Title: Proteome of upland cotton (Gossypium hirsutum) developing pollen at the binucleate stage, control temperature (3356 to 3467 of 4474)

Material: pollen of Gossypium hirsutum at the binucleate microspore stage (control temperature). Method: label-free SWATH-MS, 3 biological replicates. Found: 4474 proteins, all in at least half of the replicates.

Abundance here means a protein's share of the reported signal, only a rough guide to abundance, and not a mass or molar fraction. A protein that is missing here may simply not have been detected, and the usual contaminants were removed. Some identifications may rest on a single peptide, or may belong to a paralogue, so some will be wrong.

{"rank": 3356, "id": "LOC107894008", "accession": "A0A1U8IFP5", "protein_name": "Damage-control phosphatase At2g17340 isoform X3", "abundance (ppm)": 13}
{"rank": 3357, "id": "LOC107942784", "accession": "A0A1U8MYR6", "protein_name": "UDP-glucose:glycoprotein glucosyltransferase", "abundance (ppm)": 13}
{"rank": 3358, "id": "LOC107930391", "accession": "A0A1U8LWB7", "protein_name": "Nuclear mitotic apparatus protein 1 isoform X1", "abundance (ppm)": 13}
{"rank": 3359, "id": "LOC107953509", "accession": "A0A1U8P1U8", "protein_name": "Chlorophyll a-b binding protein, chloroplastic", "abundance (ppm)": 13}
{"rank": 3360, "id": "LOC107954366", "accession": "A0A1U8P2F5", "protein_name": "ATP-dependent Clp protease proteolytic subunit", "abundance (ppm)": 13}
{"rank": 3361, "id": "rps3", "accession": "H9LH19", "protein_name": "Small ribosomal subunit protein uS3c", "abundance (ppm)": 13}
{"rank": 3362, "id": "LOC107914790", "accession": "A0A1U8K9Z5", "protein_name": "phenylalanine--tRNA ligase", "abundance (ppm)": 13}
{"rank": 3363, "id": "LOC107949064", "accession": "A0A1U8NMU8", "protein_name": "Protein transport protein Sec61 subunit beta", "abundance (ppm)": 13}
{"rank": 3364, "id": "LOC107915282", "accession": "A0A1U8KG57", "protein_name": "Nudix hydrolase 16, mitochondrial isoform X2", "abundance (ppm)": 13}
{"rank": 3365, "id": "LOC107929017", "accession": "A0A1U8LMK6", "protein_name": "Splicing factor 3B subunit 1-like", "abundance (ppm)": 13}
{"rank": 3366, "id": "A0A1U8NJ60", "accession": "A0A1U8NJ60", "protein_name": "", "abundance (ppm)": 13}
{"rank": 3367, "id": "LOC107949894", "accession": "A0A1U8NPZ8", "protein_name": "Pectinesterase", "abundance (ppm)": 13}
{"rank": 3368, "id": "LOC107946832", "accession": "A0A1U8NFP3", "protein_name": "Probable ADP-ribosylation factor GTPase-activating protein AGD9", "abundance (ppm)": 13}
{"rank": 3369, "id": "LOC107922927", "accession": "A0A1U8L1T0", "protein_name": "Monothiol glutaredoxin-S14, chloroplastic", "abundance (ppm)": 13}
{"rank": 3370, "id": "LOC107901788", "accession": "A0A1U8J5H0", "protein_name": "Plectin isoform X6", "abundance (ppm)": 13}
{"rank": 3371, "id": "LOC107928218", "accession": "A0A1U8LNZ1", "protein_name": "Uncharacterized protein LOC107925677", "abundance (ppm)": 13}
{"rank": 3372, "id": "LOC107889240", "accession": "A0A1U8HSX0", "protein_name": "NADH-cytochrome b5 reductase", "abundance (ppm)": 13}
{"rank": 3373, "id": "LOC107905792", "accession": "A0A1U8JCJ6", "protein_name": "Small ribosomal subunit protein uS5c", "abundance (ppm)": 13}
{"rank": 3374, "id": "LOC107936091", "accession": "A0A1U8MBL2", "protein_name": "Huntingtin-interacting protein K", "abundance (ppm)": 13}
{"rank": 3375, "id": "LOC107905006", "accession": "A0A1U8J9M6", "protein_name": "DNA ligase 1", "abundance (ppm)": 13}
{"rank": 3376, "id": "LOC107917808", "accession": "A0A1U8KJA8", "protein_name": "Aspartic proteinase isoform X1", "abundance (ppm)": 13}
{"rank": 3377, "id": "LOC107963817", "accession": "A0A1U8PZT0", "protein_name": "Ycf54-like protein", "abundance (ppm)": 13}
{"rank": 3378, "id": "LOC107912512", "accession": "A0A1U8K114", "protein_name": "FAD-dependent oxidoreductase domain-containing protein 1", "abundance (ppm)": 12}
{"rank": 3379, "id": "CFL1", "accession": "Q9XEG1", "protein_name": "1,3-beta-glucan synthase", "abundance (ppm)": 12}
{"rank": 3380, "id": "LOC107941539", "accession": "A0A1U8MYE3", "protein_name": "Peroxidase", "abundance (ppm)": 12}
{"rank": 3381, "id": "LOC107924399", "accession": "A0A1U8LB04", "protein_name": "Vacuolar protein sorting-associated protein 35", "abundance (ppm)": 12}
{"rank": 3382, "id": "LOC107921119", "accession": "A0A1U8KVJ3", "protein_name": "Probable plastid-lipid-associated protein 4, chloroplastic", "abundance (ppm)": 12}
{"rank": 3383, "id": "LOC107914081", "accession": "A0A1U8KBG8", "protein_name": "50S ribosomal protein L13", "abundance (ppm)": 12}
{"rank": 3384, "id": "LOC107924383", "accession": "A0A1U8L6S3", "protein_name": "UBA domain-containing protein", "abundance (ppm)": 12}
{"rank": 3385, "id": "LOC107944618", "accession": "A0A1U8N497", "protein_name": "Calcineurin B-like protein", "abundance (ppm)": 12}
{"rank": 3386, "id": "NiR", "accession": "F1A8F0", "protein_name": "Ferredoxin--nitrite reductase, chloroplastic", "abundance (ppm)": 12}
{"rank": 3387, "id": "LOC107941535", "accession": "A0A1U8MYA2", "protein_name": "Polyadenylate-binding protein", "abundance (ppm)": 12}
{"rank": 3388, "id": "A0A1U8HTD7", "accession": "A0A1U8HTD7", "protein_name": "", "abundance (ppm)": 12}
{"rank": 3389, "id": "A0A1U8P4M3", "accession": "A0A1U8P4M3", "protein_name": "", "abundance (ppm)": 12}
{"rank": 3390, "id": "LOC107950274", "accession": "A0A1U8NRI4", "protein_name": "Actin-depolymerizing factor 2", "abundance (ppm)": 12}
{"rank": 3391, "id": "LOC107951019", "accession": "A0A1U8NTK0", "protein_name": "GDSL esterase/lipase At1g29670", "abundance (ppm)": 12}
{"rank": 3392, "id": "LOC107916863", "accession": "A0A1U8KGY8", "protein_name": "Transmembrane protein 33 homolog", "abundance (ppm)": 12}
{"rank": 3393, "id": "LOC107929397", "accession": "A0A1U8LSB0", "protein_name": "Splicing factor 3B subunit 1-like", "abundance (ppm)": 12}
{"rank": 3394, "id": "LOC107934852", "accession": "A0A1U8MBD0", "protein_name": "Protein transport protein SEC23", "abundance (ppm)": 12}
{"rank": 3395, "id": "A0A1U8P5Y6", "accession": "A0A1U8P5Y6", "protein_name": "", "abundance (ppm)": 12}
{"rank": 3396, "id": "LOC107906636", "accession": "A0A1U8JKH2", "protein_name": "Superoxide dismutase [Cu-Zn]", "abundance (ppm)": 12}
{"rank": 3397, "id": "LOC107924264", "accession": "A0A1U8L679", "protein_name": "Tubulin gamma chain", "abundance (ppm)": 12}
{"rank": 3398, "id": "LOC107931704", "accession": "A0A1U8LX80", "protein_name": "Multiple organellar RNA editing factor 1, mitochondrial", "abundance (ppm)": 12}
{"rank": 3399, "id": "LOC107945300", "accession": "A0A1U8N6K8", "protein_name": "50S ribosomal protein L25", "abundance (ppm)": 12}
{"rank": 3400, "id": "LOC107904306", "accession": "A0A1U8J6Z7", "protein_name": "Nucleolar and coiled-body phosphoprotein 1", "abundance (ppm)": 12}
{"rank": 3401, "id": "LOC107899658", "accession": "A0A1U8IYA4", "protein_name": "Syntaxin-71", "abundance (ppm)": 12}
{"rank": 3402, "id": "LOC107899722", "accession": "A0A1U8ISD8", "protein_name": "Mitochondrial import receptor subunit TOM20", "abundance (ppm)": 12}
{"rank": 3403, "id": "A0A1U8KUD2", "accession": "A0A1U8KUD2", "protein_name": "", "abundance (ppm)": 12}
{"rank": 3404, "id": "LOC107901940", "accession": "A0A1U8IZU6", "protein_name": "Probable beta-D-xylosidase 6", "abundance (ppm)": 12}
{"rank": 3405, "id": "A0A1U8NVE7", "accession": "A0A1U8NVE7", "protein_name": "", "abundance (ppm)": 12}
{"rank": 3406, "id": "LOC107935042", "accession": "A0A1U8M8A8", "protein_name": "CBS domain-containing protein CBSX2, chloroplastic", "abundance (ppm)": 12}
{"rank": 3407, "id": "LOC107899588", "accession": "A0A1U8IRV4", "protein_name": "Protein TIC 56, chloroplastic", "abundance (ppm)": 12}
{"rank": 3408, "id": "LOC107934903", "accession": "A0A1U8M7W7", "protein_name": "Cullin-3A", "abundance (ppm)": 12}
{"rank": 3409, "id": "LOC107950314", "accession": "A0A1U8NNP8", "protein_name": "Enoyl-[acyl-carrier-protein] reductase, mitochondrial", "abundance (ppm)": 12}
{"rank": 3410, "id": "LOC107906745", "accession": "A0A1U8JG87", "protein_name": "Lipoxygenase", "abundance (ppm)": 12}
{"rank": 3411, "id": "LOC107923977", "accession": "A0A1U8L4Z2", "protein_name": "Plant/T7A14-6 protein", "abundance (ppm)": 12}
{"rank": 3412, "id": "LOC107942262", "accession": "A0A1U8MX18", "protein_name": "Protein RCC2 isoform X1", "abundance (ppm)": 12}
{"rank": 3413, "id": "LOC107906393", "accession": "A0A1U8JJL6", "protein_name": "Uncharacterized protein isoform X1", "abundance (ppm)": 12}
{"rank": 3414, "id": "LOC107904275", "accession": "A0A1U8JBM5", "protein_name": "Ribosomal RNA-processing protein 42", "abundance (ppm)": 12}
{"rank": 3415, "id": "LOC107928365", "accession": "A0A1U8LKE8", "protein_name": "Bifunctional aspartokinase/homoserine dehydrogenase 2, chloroplastic", "abundance (ppm)": 12}
{"rank": 3416, "id": "PME2", "accession": "H6WYP0", "protein_name": "Pectinesterase", "abundance (ppm)": 12}
{"rank": 3417, "id": "LOC107900728", "accession": "A0A1U8IV06", "protein_name": "Protein LIM1", "abundance (ppm)": 12}
{"rank": 3418, "id": "ACO1", "accession": "Q2PT74", "protein_name": "aminocyclopropanecarboxylate oxidase", "abundance (ppm)": 12}
{"rank": 3419, "id": "LOC107914005", "accession": "A0A1U8K6R4", "protein_name": "Prefoldin subunit 6", "abundance (ppm)": 12}
{"rank": 3420, "id": "LOC107926542", "accession": "A0A1U8LE92", "protein_name": "50S ribosomal protein L12, chloroplastic", "abundance (ppm)": 12}
{"rank": 3421, "id": "LOC107932068", "accession": "A0A1U8LY62", "protein_name": "cytidine deaminase", "abundance (ppm)": 12}
{"rank": 3422, "id": "LOC107957459", "accession": "A0A1U8PDW5", "protein_name": "Quinone oxidoreductase-like protein 2 homolog", "abundance (ppm)": 12}
{"rank": 3423, "id": "LOC107899967", "accession": "A0A1U8ISZ8", "protein_name": "SNW/SKI-interacting protein A", "abundance (ppm)": 12}
{"rank": 3424, "id": "LOC107961618", "accession": "A0A1U8PSB0", "protein_name": "Flowering time control protein FPA", "abundance (ppm)": 12}
{"rank": 3425, "id": "A0A1U8L8X9", "accession": "A0A1U8L8X9", "protein_name": "", "abundance (ppm)": 12}
{"rank": 3426, "id": "LOC107954073", "accession": "A0A1U8P495", "protein_name": "THO complex subunit 4A", "abundance (ppm)": 12}
{"rank": 3427, "id": "A0A1U8KIE0", "accession": "A0A1U8KIE0", "protein_name": "", "abundance (ppm)": 12}
{"rank": 3428, "id": "LOC107894243", "accession": "A0A1U8IGJ2", "protein_name": "Cleavage and polyadenylation specificity factor subunit 3-I", "abundance (ppm)": 12}
{"rank": 3429, "id": "LOC107901121", "accession": "A0A1U8IWI7", "protein_name": "Ectonucleotide pyrophosphatase/phosphodiesterase family member 3", "abundance (ppm)": 12}
{"rank": 3430, "id": "LOC107950247", "accession": "A0A1U8NR51", "protein_name": "Eukaryotic translation initiation factor 3 subunit G", "abundance (ppm)": 12}
{"rank": 3431, "id": "LOC107949134", "accession": "A0A1U8NJT8", "protein_name": "Copper-transporting ATPase PAA1, chloroplastic", "abundance (ppm)": 12}
{"rank": 3432, "id": "LOC107897597", "accession": "A0A1U8IKB4", "protein_name": "Protein GRIP-like", "abundance (ppm)": 12}
{"rank": 3433, "id": "LOC107945213", "accession": "A0A1U8N9M6", "protein_name": "ABC-type xenobiotic transporter", "abundance (ppm)": 12}
{"rank": 3434, "id": "LOC107892335", "accession": "A0A1U8I3T0", "protein_name": "DUF7906 domain-containing protein", "abundance (ppm)": 12}
{"rank": 3435, "id": "LOC107950547", "accession": "A0A1U8NSG8", "protein_name": "Protein EXORDIUM-like 6", "abundance (ppm)": 12}
{"rank": 3436, "id": "LOC107930866", "accession": "A0A1U8LXX2", "protein_name": "3-hydroxyisobutyryl-CoA hydrolase", "abundance (ppm)": 12}
{"rank": 3437, "id": "LOC107917821", "accession": "A0A1U8KJL1", "protein_name": "Fimbrin-1 isoform X1", "abundance (ppm)": 12}
{"rank": 3438, "id": "LOC107945101", "accession": "A0A1U8N5Q8", "protein_name": "Isocitrate dehydrogenase [NAD] regulatory subunit 1, mitochondrial isoform X1", "abundance (ppm)": 12}
{"rank": 3439, "id": "LOC107942653", "accession": "A0A1U8MYH1", "protein_name": "Exocyst complex component SEC10b isoform X1", "abundance (ppm)": 12}
{"rank": 3440, "id": "LOC107960758", "accession": "A0A1U8PMZ3", "protein_name": "Protein STRUBBELIG-RECEPTOR FAMILY 5", "abundance (ppm)": 12}
{"rank": 3441, "id": "LOC107946630", "accession": "A0A1U8NEX3", "protein_name": "Ribonuclease", "abundance (ppm)": 12}
{"rank": 3442, "id": "LOC107945380", "accession": "A0A1U8NAA4", "protein_name": "Villin-2", "abundance (ppm)": 12}
{"rank": 3443, "id": "LOC107890945", "accession": "A0A1U8HYE7", "protein_name": "pyruvate decarboxylase", "abundance (ppm)": 12}
{"rank": 3444, "id": "A0A1U8NCE4", "accession": "A0A1U8NCE4", "protein_name": "", "abundance (ppm)": 12}
{"rank": 3445, "id": "LOC107906449", "accession": "A0A1U8JF59", "protein_name": "H(+)-exporting diphosphatase", "abundance (ppm)": 12}
{"rank": 3446, "id": "Mn-SOD", "accession": "O81233", "protein_name": "Superoxide dismutase", "abundance (ppm)": 12}
{"rank": 3447, "id": "LOC107913134", "accession": "A0A1U8K7Z8", "protein_name": "Salicylic acid-binding protein 2", "abundance (ppm)": 12}
{"rank": 3448, "id": "LOC107945978", "accession": "A0A1U8N9I9", "protein_name": "DNA damage-repair/toleration protein DRT102", "abundance (ppm)": 12}
{"rank": 3449, "id": "LOC107942765", "accession": "A0A1U8MYU6", "protein_name": "Coiled-coil domain-containing protein 12", "abundance (ppm)": 12}
{"rank": 3450, "id": "A0A1U8HTF8", "accession": "A0A1U8HTF8", "protein_name": "", "abundance (ppm)": 12}
{"rank": 3451, "id": "LOC107910658", "accession": "A0A1U8K0K2", "protein_name": "PHD finger protein ALFIN-LIKE", "abundance (ppm)": 12}
{"rank": 3452, "id": "LOC107935841", "accession": "A0A1U8MEE4", "protein_name": "Glyceraldehyde-3-phosphate dehydrogenase", "abundance (ppm)": 12}
{"rank": 3453, "id": "LOC107891369", "accession": "A0A1U8I5Z1", "protein_name": "histidinol-phosphate transaminase", "abundance (ppm)": 12}
{"rank": 3454, "id": "LOC107936127", "accession": "A0A1U8MFD6", "protein_name": "Uncharacterized protein", "abundance (ppm)": 11}
{"rank": 3455, "id": "A0A1U8K420", "accession": "A0A1U8K420", "protein_name": "", "abundance (ppm)": 11}
{"rank": 3456, "id": "LOC107906295", "accession": "A0A1U8JJ82", "protein_name": "UDP-glycosyltransferase 87A1", "abundance (ppm)": 11}
{"rank": 3457, "id": "LOC107886254", "accession": "A0A1U8HHN8", "protein_name": "DNA-directed RNA polymerases II and IV subunit 5A-like", "abundance (ppm)": 11}
{"rank": 3458, "id": "LOC107950438", "accession": "A0A1U8NRS3", "protein_name": "Polyadenylate-binding protein 2-like", "abundance (ppm)": 11}
{"rank": 3459, "id": "LOC107938515", "accession": "A0A1U8MNT2", "protein_name": "Cytochrome c", "abundance (ppm)": 11}
{"rank": 3460, "id": "LOC107920245", "accession": "A0A1U8KWA4", "protein_name": "26S proteasome regulatory subunit 6B homolog", "abundance (ppm)": 11}
{"rank": 3461, "id": "LOC107938341", "accession": "A0A1U8MJG8", "protein_name": "Actin-related protein 7", "abundance (ppm)": 11}
{"rank": 3462, "id": "A0A1U8PR20", "accession": "A0A1U8PR20", "protein_name": "", "abundance (ppm)": 11}
{"rank": 3463, "id": "LOC107945813", "accession": "A0A1U8NC81", "protein_name": "Protein CHAPERONE-LIKE PROTEIN OF POR1, chloroplastic isoform X1", "abundance (ppm)": 11}
{"rank": 3464, "id": "LOC107959621", "accession": "A0A1U8PLJ5", "protein_name": "3-methyl-2-oxobutanoate dehydrogenase (2-methylpropanoyl-transferring)", "abundance (ppm)": 11}
{"rank": 3465, "id": "LOC107897149", "accession": "A0A1U8IIL7", "protein_name": "Sucrose-phosphate synthase", "abundance (ppm)": 11}
{"rank": 3466, "id": "LOC107901343", "accession": "A0A1U8IXH6", "protein_name": "ATPase family AAA domain-containing protein 3C", "abundance (ppm)": 11}
{"rank": 3467, "id": "psbC", "accession": "H9LIB4", "protein_name": "Photosystem II CP43 reaction center protein", "abundance (ppm)": 11}